== Arabidopsis thaliana F20M13.200 Choline transporter-like protein ==

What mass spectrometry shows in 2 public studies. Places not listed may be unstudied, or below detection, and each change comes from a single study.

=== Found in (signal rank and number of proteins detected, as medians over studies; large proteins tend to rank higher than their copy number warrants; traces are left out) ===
- seed	rank 4200 of 7800 (1 study)

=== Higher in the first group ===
- Cvi-0 vs Col-0, imbibed seeds, monosomal fraction, in seeds of Arabidopsis thaliana accession Cvi-0 vs seeds of Arabidopsis thaliana accession Col-0: quantified only in Cvi IM mono (n=3)
- Cvi-0 vs Col-0, imbibed seeds, polysomal fraction, in seeds of Arabidopsis thaliana accession Cvi-0 vs seeds of Arabidopsis thaliana accession Col-0: 2.9x (n=3)

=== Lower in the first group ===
- imbibed (48 h) vs freshly harvested seeds, polysomal fraction, in seeds of Arabidopsis thaliana accession Col-0: 4.1x (n=3)